## Trypanosoma cruzi Tc00.1047053509033.80 Chromatin target of PRMT1 protein C-terminal domain-containing protein [Q4D9F7]

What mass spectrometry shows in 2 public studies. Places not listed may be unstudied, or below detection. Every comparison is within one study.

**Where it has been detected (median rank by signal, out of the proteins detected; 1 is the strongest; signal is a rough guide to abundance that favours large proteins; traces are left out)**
- amastigotes [no. 610 of 4700 (1 study)]
- epimastigotes [no. 990 of 7500 (1 study)]
- trypomastigotes [no. 740 of 3400 (1 study)]
- cultured cells (Trypanosoma cruzi with Rattus norvegicus) [no. 2200 of 3100 (1 study)]